Title: Cavia porcellus HSPA2, Heat shock protein family A (Hsp70) member 2

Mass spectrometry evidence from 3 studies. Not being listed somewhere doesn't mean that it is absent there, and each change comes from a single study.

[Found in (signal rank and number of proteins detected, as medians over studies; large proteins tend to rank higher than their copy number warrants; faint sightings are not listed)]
* choroid | rank 330 of 6700 (1 study)
* sclera | rank 550 of 6100 (1 study)
* cochlea | rank 500 of 1300 (1 study)
* retina | rank 1500 of 6600 (1 study)

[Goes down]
* left ventricle free wall of guinea pig hearts | aortic constriction plus isoproterenol heart failure vs sham control | 1.3x (n=4)